**Os02g0247200 T-complex protein 1 subunit gamma, Oryza sativa [A0A0P0VH36]**

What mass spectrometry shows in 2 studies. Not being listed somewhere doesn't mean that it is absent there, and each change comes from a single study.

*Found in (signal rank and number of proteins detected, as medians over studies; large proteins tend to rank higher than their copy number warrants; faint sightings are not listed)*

  cultured cells [rank 1100 of 1900 (1 study)]
  leaf [rank 4000 of 7800 (1 study)]
  seed [rank 3700 of 6000 (1 study)]